== Bordetella pertussis BP0876 – Lipoprotein [Q7VZM2] ==

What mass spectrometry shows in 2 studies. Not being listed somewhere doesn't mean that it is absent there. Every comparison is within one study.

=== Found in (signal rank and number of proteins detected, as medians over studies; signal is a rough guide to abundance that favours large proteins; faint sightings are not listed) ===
cultured cells  #920 of 2300 (1 study)

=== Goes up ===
iron-depleted vs iron-replete medium, wild type — Bordetella pertussis Tohama I cultured in Steiner-Scholte medium — quantified only in WT iron-depleted (n=4)

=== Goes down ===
hfq deletion vs wild type, both in iron-depleted medium — Bordetella pertussis Tohama I cultured in Steiner-Scholte medium — quantified only in WT iron-depleted (n=4)